# Cerebrospinal fluid of old APPPS1 versus non-transgenic mice

Cerebrospinal fluid from aged APPPS1 mice was compared with that of non-transgenic littermates of the same age. APPPS1 mice express human APP carrying the Swedish mutation together with mutant presenilin-1 in neurons. They develop abundant amyloid-beta plaques with surrounding activated microglia and reactive astrocytes. Cerebrospinal fluid is studied as an accessible readout of these brain changes.

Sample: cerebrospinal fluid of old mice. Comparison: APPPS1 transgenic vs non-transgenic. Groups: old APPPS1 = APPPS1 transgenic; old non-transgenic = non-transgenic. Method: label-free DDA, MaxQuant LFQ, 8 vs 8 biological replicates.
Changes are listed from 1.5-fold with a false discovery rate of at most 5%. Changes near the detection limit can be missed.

Of 676 proteins tested, 20 were higher and none lower in “old APPPS1” than in “old non-transgenic”.

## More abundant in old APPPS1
- Nefm, Neurofilament medium polypeptide — 12×, 4/4 agree
- Trem2, Triggering receptor expressed on myeloid cells 2 — 4.6×, 8/8 agree
- Serpina3n, Serine protease inhibitor A3N — 3.3×, 8/8 agree
- Ctsc, Dipeptidyl peptidase 1 — 3.1×, 6/6 agree
- Lag3, Lymphocyte activation gene 3 protein — 3×, 8/8 agree
- Lyz2, Lysozyme C-2 — 3×, 8/8 agree
- Ctsb, Cathepsin B — 2.7×, 8/8 agree
- Ctsa, Lysosomal protective protein — 2.6×, 8/8 agree
- Ly86, Lymphocyte antigen 86 — 2.5×, 8/8 agree
- Ctsz, Cathepsin Z — 2.3×, 7/8 agree
- Cd14, Monocyte differentiation antigen CD14 — 2.3×, 8/8 agree
- C4b, Complement C4-B — 2.2×, 8/8 agree
- Ctsd, Cathepsin D — 2.1×, 8/8 agree
- Man2b1, Lysosomal alpha-mannosidase — 1.9×, 8/8 agree
- Ctss, Cathepsin S — 1.8×, 8/8 agree
- Apoe, Apolipoprotein E — 1.7×, 8/8 agree
- Ctsl, Procathepsin L — 1.6×, 7/8 agree
- Plxdc2, Plexin domain-containing protein 2 — 1.6×, 8/8 agree
- Lrp1, Prolow-density lipoprotein receptor-related protein 1 — 1.5×, 8/8 agree
- A2m, Alpha-2-macroglobulin-P — 1.5×, 8/8 agree

Many of the raised proteins are microglial or lysosomal: Trem2, Cd14, Ly86, lysozyme C-2 and a series of cathepsins, consistent with disease-associated microglial activation. Neurofilament medium polypeptide shows the largest rise, which is in keeping with axonal damage. Serpina3n, which reactive astrocytes produce, also increases.